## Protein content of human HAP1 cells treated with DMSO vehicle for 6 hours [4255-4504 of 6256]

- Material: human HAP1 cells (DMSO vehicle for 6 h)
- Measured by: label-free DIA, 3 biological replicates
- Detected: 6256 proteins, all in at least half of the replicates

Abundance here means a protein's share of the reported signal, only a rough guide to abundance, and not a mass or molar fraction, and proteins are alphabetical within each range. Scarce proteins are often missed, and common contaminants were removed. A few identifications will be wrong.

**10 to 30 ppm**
ATP-binding cassette sub-family C member 4 (ABCC4) [O15439]; BRISC complex subunit Abraxas 2 (ABRAXAS2) [Q15018]; Acyl-coenzyme A thioesterase 8 (ACOT8) [O14734]; Actin, cytoplasmic 1 (ACTB) [P60709]; Actin maturation protease (ACTMAP) [Q5BKX5]; A-kinase anchor protein 17A (AKAP17A) [Q02040]; A-kinase anchor protein 9 (AKAP9) [Q99996]; Alpha-1,2-mannosyltransferase ALG9 (ALG9) [Q9H6U8]; Anaphase-promoting complex subunit 10 (ANAPC10) [Q9UM13]; Ankyrin repeat and MYND domain-containing protein 2 (ANKMY2) [Q8IV38]; Anoctamin-6 (ANO6) [Q4KMQ2]; Apoptotic protease-activating factor 1 (APAF1) [O14727].
Gamma-secretase subunit APH-1A (APH1A) [Q96BI3]; ADP-ribosylation factor GTPase-activating protein 3 (ARFGAP3) [Q9NP61]; Rho GTPase-activating protein 18 (ARHGAP18) [Q8N392]; Rho guanine nucleotide exchange factor 18 (ARHGEF18) [Q6ZSZ5]; Ankyrin repeat and SOCS box protein 3 (ASB3) [Q9Y575]; Ankyrin repeat and SOCS box protein 6 (ASB6) [Q9NWX5]; ASNSD1 upstream open reading frame protein (ASDURF) [L0R819]; ATP synthase mitochondrial F1 complex assembly factor 2 (ATPAF2) [Q8N5M1]; Attractin (ATRN) [O75882]; BAG family molecular chaperone regulator 4 (BAG4) [O95429]; Bromodomain adjacent to zinc finger domain protein 2A (BAZ2A) [Q9UIF9]; Cholinesterase (BCHE) [P06276].
BET1-like protein (BET1L) [Q9NYM9]; Baculoviral IAP repeat-containing protein 5 (BIRC5) [O15392]; Bridge-like lipid transfer protein family member 3A (BLTP3A) [Q6BDS2]; BCL2/adenovirus E1B 19 kDa protein-interacting protein 2 (BNIP2) [Q12982]; BRCA1-associated protein (BRAP) [Q7Z569]; Lys-63-specific deubiquitinase BRCC36 (BRCC3) [P46736]; Bromodomain-containing protein 1 (BRD1) [O95696]; Bromodomain-containing protein 7 (BRD7) [Q9NPI1]; UPF0598 protein C8orf82 (C8orf82) [Q6P1X6]; Calmodulin-regulated spectrin-associated protein 3 (CAMSAP3) [Q9P1Y5]; E3 ubiquitin-protein ligase Hakai (CBLL1) [Q75N03]; Cyclin-D1-binding protein 1 (CCNDBP1) [O95273].
Cyclin-L2 (CCNL2) [Q96S94]; Cyclin-dependent kinase 17 (CDK17) [Q00537]; Cyclin-dependent kinase 18 (CDK18/CDK17) [Q07002]; Citron Rho-interacting kinase (CIT) [O14578]; Bis(monoacylglycero)phosphate synthase CLN5 (CLN5) [O75503]; COX assembly mitochondrial protein 2 homolog (CMC2) [Q9NRP2]; Metal transporter CNNM3 (CNNM3) [Q8NE01]; Conserved oligomeric Golgi complex subunit 8 (COG8) [Q96MW5]; COMM domain-containing protein 8 (COMMD8) [Q9NX08]; Catechol O-methyltransferase domain-containing protein 1 (COMTD1) [Q86VU5]; Ubiquinone biosynthesis O-methyltransferase, mitochondrial (COQ3) [Q9NZJ6]; Copine-9 (CPNE9/CPNE8/CPNE5) [Q8IYJ1].
CTD nuclear envelope phosphatase 1 (CTDNEP1) [O95476]; Disheveled-associated activator of morphogenesis 1 (DAAM1) [Q9Y4D1]; DET1- and DDB1-associated protein 1 (DDA1) [Q9BW61]; DNA damage-binding protein 2 (DDB2) [Q92466]; DENN domain-containing protein 4C (DENND4C) [Q5VZ89]; Derlin-3 (DERL3/DERL2) [Q96Q80]; Protein diaphanous homolog 3 (DIAPH3) [Q9NSV4]; Divergent protein kinase domain 2A (DIPK2A) [Q8NDZ4]; Dystrophin (DMD) [P11532]; Dedicator of cytokinesis protein 1 (DOCK1) [Q14185]; UDP-N-acetylglucosamine--dolichyl-phosphate N-acetylglucosaminephosphotransferase (DPAGT1) [Q9H3H5]; Dysbindin (DTNBP1) [Q96EV8].
tRNA-dihydrouridine(16/17) synthase [NAD(P)(+)]-like (DUS1L) [Q6P1R4]; Dymeclin (DYM) [Q7RTS9]; Transcription factor COE1 (EBF1/EBF4/EBF3/…) [Q9UH73]; Eukaryotic translation initiation factor 4E transporter (EIF4ENIF1) [Q9NRA8]; Endoplasmic reticulum metallopeptidase 1 (ERMP1) [Q7Z2K6]; Electron transfer flavoprotein-ubiquinone oxidoreductase, mitochondrial (ETFDH) [Q16134]; Exocyst complex component 8 (EXOC8) [Q8IYI6]; Serine protease FAM111B (FAM111B) [Q6SJ93]; Constitutive coactivator of PPAR-gamma-like protein 2 (FAM120C) [Q9NX05]; Protein FAM241B (FAM241B) [Q96D05]; Choline/ethanolamine transporter FLVCR1 (FLVCR1) [Q9Y5Y0]; Focadhesin (FOCAD) [Q5VW36].
40S small subunit processome assembly factor 1 (FSAF1) [Q8NDD1]; FUN14 domain-containing protein 2 (FUNDC2) [Q9BWH2]; Frataxin, mitochondrial (FXN) [Q16595]; FYVE and coiled-coil domain-containing protein 1 (FYCO1) [Q9BQS8]; Lysosomal alpha-glucosidase (GAA) [P10253]; GA-binding protein subunit beta-1 (GABPB1) [Q06547]; Polypeptide N-acetylgalactosaminyltransferase 5 (GALNT5) [Q7Z7M9]; 1,4-alpha-glucan-branching enzyme (GBE1) [Q04446]; GRIP and coiled-coil domain-containing protein 2 (GCC2) [Q8IWJ2]; Geranylgeranyl pyrophosphate synthase (GGPS1) [O95749]; Glycosyltransferase 8 domain-containing protein 1 (GLT8D1) [Q68CQ7]; Glycolipid transfer protein (GLTP) [Q9NZD2].
Glucosamine-6-phosphate deaminase 2 (GNPDA2) [Q8TDQ7]; Golgin subfamily A member 7B (GOLGA7B/GOLGA7) [Q2TAP0]; Protein GOLM2 (GOLM2) [Q6P4E1]; Glycerol-3-phosphate acyltransferase 3 (GPAT3) [Q53EU6]; G patch domain-containing protein 8 (GPATCH8) [Q9UKJ3]; Transcription initiation factor IIA subunit 2 (GTF2A2) [P52657]; General transcription factor IIH subunit 1 (GTF2H1) [P32780]; 5-taurinomethyluridine-[tRNA] synthase subunit GTPB3, mitochondrial (GTPBP3) [Q969Y2]; HAUS augmin-like complex subunit 3 (HAUS3) [Q68CZ6]; Hydroxymethylglutaryl-CoA lyase, mitochondrial (HMGCL) [P35914]; Homer protein homolog 1 (HOMER1) [Q86YM7]; Homeobox protein Hox-B8 (HOXB8/HOXC8/HOXD8) [P17481].
Iron-sulfur cluster assembly factor IBA57, mitochondrial (IBA57) [Q5T440]; Inositol monophosphatase 2 (IMPA2) [O14732]; Inverted formin-2 (INF2) [Q27J81]; Ubiquitin-like protein ISG15 (ISG15) [P05161]; Integral membrane protein 2C (ITM2C) [Q9NQX7]; Inositol 1,4,5-trisphosphate-gated calcium channel ITPR3 (ITPR3) [Q14573]; KN motif and ankyrin repeat domain-containing protein 2 (KANK2) [Q63ZY3]; BTB/POZ domain-containing adapter for CUL3-mediated RhoA degradation protein 3 (KCTD10) [Q9H3F6]; Kinesin-like protein KIF3B (KIF3B) [O15066]; Kinesin heavy chain isoform 5C (KIF5C) [O60282]; Kelch-like protein 22 (KLHL22) [Q53GT1]; LIM domain-binding protein 2 (LDB2/LDB1) [O43679].
LLGL scribble cell polarity complex component 2 (LLGL2) [Q6P1M3]; LYR motif-containing protein 2 (LYRM2) [Q9NU23]; Alpha-mannosidase 2C1 (MAN2C1) [Q9NTJ4]; Mitogen-activated protein kinase kinase kinase kinase 5 (MAP4K5) [Q9Y4K4]; MAP7 domain-containing protein 1 (MAP7D1) [Q3KQU3]; Methyl-CpG-binding domain protein 2 (MBD2) [Q9UBB5]; Methyl-CpG-binding protein 2 (MECP2) [P51608]; Mediator of RNA polymerase II transcription subunit 8 (MED8) [Q96G25]; MAX gene-associated protein (MGA) [Q8IWI9]; Muskelin (MKLN1) [Q9UL63]; MORC family CW-type zinc finger protein 3 (MORC3) [Q14149]; Phosphatidylinositol-3,5-bisphosphate 3-phosphatase MTMR6 (MTMR6) [Q9Y217].
Unconventional myosin-X (MYO10) [Q9HD67]; N-acylethanolamine-hydrolyzing acid amidase (NAAA) [Q02083]; NAD kinase 2, mitochondrial (NADK2) [Q4G0N4]; Alpha-N-acetylgalactosaminidase (NAGA) [P17050]; Nuclear receptor coactivator 2 (NCOA2) [Q15596]; NADH dehydrogenase [ubiquinone] flavoprotein 3, mitochondrial (NDUFV3) [P56181]; E3 ubiquitin-protein ligase NEDD4 (NEDD4) [P46934]; Negative elongation factor E (NELFE) [P18615]; Nuclear envelope integral membrane protein 1 (NEMP1) [O14524]; Merlin (NF2) [P35240]; Nuclear factor of activated T-cells, cytoplasmic 1 (NFATC1) [O95644]; NHS-like protein 1 (NHSL1) [Q5SYE7].
Nucleoside diphosphate kinase homolog 7 (NME7) [Q9Y5B8]; Nicotinamide/nicotinic acid mononucleotide adenylyltransferase 1 (NMNAT1) [Q9HAN9]; Nocturnin (NOCT) [Q9UK39]; Kinetochore-associated protein NSL1 homolog (NSL1) [Q96IY1]; Non-structural maintenance of chromosomes element 1 homolog (NSMCE1) [Q8WV22]; E3 SUMO-protein ligase NSE2 (NSMCE2) [Q96MF7]; Nuclear speckle splicing regulatory protein 1 (NSRP1) [Q9H0G5]; 5'-nucleotidase domain-containing protein 3 (NT5DC3) [Q86UY8]; NEDD8 ultimate buster 1 (NUB1) [Q9Y5A7]; Protein numb homolog (NUMB) [P49757]; Oxysterol-binding protein-related protein 3 (OSBPL3) [Q9H4L5]; Oxidoreductase NAD-binding domain-containing protein 1 (OXNAD1) [Q96HP4].
Paladin (PALD1) [Q9ULE6]; PHD finger protein 3 (PHF3) [Q92576]; Phosphorylase b kinase gamma catalytic chain, liver/testis isoform (PHKG2) [P15735]; GPI-anchor transamidase component PIGT (PIGT) [Q969N2]; Phosphoinositide 3-kinase adapter protein 1 (PIK3AP1) [Q6ZUJ8]; E3 ubiquitin-protein ligase Praja-2 (PJA2) [O43164]; Membrane-associated tyrosine- and threonine-specific cdc2-inhibitory kinase (PKMYT1) [Q99640]; DNA-directed RNA polymerase III subunit RPC10 (POLR3K) [Q9Y2Y1]; Neurabin-2 (PPP1R9B) [Q96SB3]; Serine/threonine-protein phosphatase 2A catalytic subunit beta isoform (PPP2CB) [P62714]; Protein arginine N-methyltransferase 9 (PRMT9) [Q6P2P2]; Proline dehydrogenase 1, mitochondrial (PRODH) [O43272].
Proline-rich protein 3 (PRR3) [P79522]; Homologous-pairing protein 2 homolog (PSMC3IP) [Q9P2W1]; Protein prenyltransferase alpha subunit repeat-containing protein 1 (PTAR1) [Q7Z6K3]; Peroxisomal membrane protein 4 (PXMP4) [Q9Y6I8]; Paxillin (PXN) [P49023]; Uncharacterized protein FLJ45252 (Q6ZSR9); Ras-related protein Rab-3D (RAB3D/RAB3A) [O95716]; DNA repair protein RAD51 homolog 1 (RAD51) [Q06609]; DNA repair protein RAD51 homolog 3 (RAD51C) [O43502]; RNA-binding protein 41 (RBM41) [Q96IZ5]; MHC class II regulatory factor RFX1 (RFX1) [P22670]; Serine/threonine-protein kinase RIO2 (RIOK2) [Q9BVS4].
Regulator of MON1-CCZ1 complex (RMC1) [Q96DM3]; E3 ubiquitin-protein ligase RNF138 (RNF138) [Q8WVD3]; E3 ubiquitin-protein ligase RNF14 (RNF14) [Q9UBS8]; mRNA-capping enzyme (RNGTT) [O60942]; Ribonucleoside-diphosphate reductase subunit M2 B (RRM2B) [Q7LG56]; RNA polymerase I-specific transcription initiation factor RRN3 (RRN3/RRN3P2) [Q9NYV6]; Suppressor APC domain-containing protein 2 (SAPCD2) [Q86UD0]; Spindle assembly abnormal protein 6 homolog (SASS6) [Q6UVJ0]; Splicing regulator SDE2 (SDE2) [Q6IQ49]; Stromal cell-derived factor 2 (SDF2) [Q99470]; O-phosphoseryl-tRNA(Sec) selenium transferase (SEPSECS) [Q9HD40]; SEC14 domain and spectrin repeat-containing protein 1 (SESTD1) [Q86VW0].
Endophilin-B2 (SH3GLB2) [Q9NR46]; Leucine-rich repeat protein SHOC-2 (SHOC2) [Q9UQ13]; Excitatory amino acid transporter 1 (SLC1A3/SLC1A6) [P43003]; Acetyl-coenzyme A transporter 1 (SLC33A1) [O00400]; Solute carrier family 35 member B1 (SLC35B1) [P78383]; Zinc transporter ZIP1 (SLC39A1) [Q9NY26]; Sodium- and chloride-dependent taurine transporter (SLC6A6) [P31641]; Probable RNA polymerase II nuclear localization protein SLC7A6OS (SLC7A6OS) [Q96CW6]; Structural maintenance of chromosomes protein 6 (SMC6) [Q96SB8]; Nonsense-mediated mRNA decay factor SMG5 (SMG5) [Q9UPR3]; Telomerase-binding protein EST1A (SMG6) [Q86US8]; Histone-lysine N-methyltransferase SMYD3 (SMYD3) [Q9H7B4].
Sorting nexin-30 (SNX30) [Q5VWJ9]; Kinetochore protein Spc25 (SPC25) [Q9HBM1]; Mitochondrial inner membrane m-AAA protease component paraplegin (SPG7) [Q9UQ90]; Spindlin interactor and repressor of chromatin-binding protein (SPINDOC) [Q9BUA3]; Steroid receptor RNA activator 1 (SRA1) [Q9HD15]; Serum response factor-binding protein 1 (SRFBP1) [Q8NEF9]; Microtubule nucleation factor SSNA1 (SSNA1) [O43805]; Suppressor of fused homolog (SUFU) [Q9UMX1]; Inactive C-alpha-formylglycine-generating enzyme 2 (SUMF2) [Q8NBJ7]; SUZ RNA-binding domain-containing (SZRD1) [Q7Z422]; Protein TANC2 (TANC2) [Q9HCD6]; TATA box-binding protein-like 1 (TBPL1) [P62380].
Transcription factor 12 (TCF12) [Q99081]; Testis-expressed protein 30 (TEX30) [Q5JUR7]; Mitochondrial import inner membrane translocase subunit Tim29 (TIMM29) [Q9BSF4]; Bax inhibitor 1 (TMBIM6) [P55061]; Transmembrane protein 128 (TMEM128) [Q5BJH2]; Transmembrane protein 179B (TMEM179B) [Q7Z7N9]; Transmembrane protein 223 (TMEM223) [A0PJW6]; Transmembrane protein 41A (TMEM41A) [Q96HV5]; Trophoblast glycoprotein (TPBG) [Q13641]; EKC/KEOPS complex subunit TPRKB (TPRKB) [Q9Y3C4]; Tumor necrosis factor receptor type 1-associated DEATH domain protein (TRADD) [Q15628]; Trafficking protein particle complex subunit 11 (TRAPPC11) [Q7Z392].
Trafficking protein particle complex subunit 8 (TRAPPC8) [Q9Y2L5]; Tripartite motif-containing protein 26 (TRIM26) [Q12899]; Tripartite motif-containing protein 3 (TRIM3) [O75382]; E3 ubiquitin-protein ligase TRIM33 (TRIM33) [Q9UPN9]; TSC22 domain family protein 2 (TSC22D2) [O75157]; Tumor suppressor candidate 2 (TUSC2) [O75896]; Uveal autoantigen with coiled-coil domains and ankyrin repeats (UACA) [Q9BZF9]; UBX domain-containing protein 6 (UBXN6) [Q9BZV1]; Uridine-cytidine kinase-like 1 (UCKL1) [Q9NWZ5]; Ufm1-specific protease 2 (UFSP2) [Q9NUQ7]; Upstream stimulatory factor 2 (USF2) [Q15853]; Ubiquitin carboxyl-terminal hydrolase 16 (USP16) [Q9Y5T5].
Ubiquitin carboxyl-terminal hydrolase 46 (USP46/USP12) [P62068]; Vacuolar protein sorting-associated protein 26C (VPS26C) [O14972]; Vacuolar protein sorting-associated protein 37A (VPS37A) [Q8NEZ2]; Vacuolar protein sorting-associated protein 52 homolog (VPS52) [Q8N1B4]; Vacuolar protein sorting-associated protein 54 (VPS54) [Q9P1Q0]; Actin-binding protein WASF1 (WASF1) [Q92558]; WD repeat domain phosphoinositide-interacting protein 3 (WDR45B) [Q5MNZ6]; Integrator complex assembly factor WDR73 (WDR73) [Q6P4I2]; Wolframin (WFS1) [O76024]; Telomerase Cajal body protein 1 (WRAP53) [Q9BUR4]; Xyloside xylosyltransferase 1 (XXYLT1) [Q8NBI6]; Protein YIPF6 (YIPF6) [Q96EC8].
Protein archease (ZBTB8OS) [Q8IWT0]; Zinc finger CCCH domain-containing protein 7A (ZC3H7A) [Q8IWR0]; Zinc finger CCHC domain-containing protein 9 (ZCCHC9) [Q8N567]; Zinc finger MYM-type protein 4 (ZMYM4) [Q5VZL5]; Zinc finger protein 217 (ZNF217) [O75362]; Zinc finger protein 318 (ZNF318) [Q5VUA4]; Zinc finger protein 330 (ZNF330) [Q9Y3S2]; Zinc finger protein 346 (ZNF346) [Q9UL40]; Zinc finger protein 593 (ZNF593) [O00488]; Zinc finger protein 706 (ZNF706) [Q9Y5V0].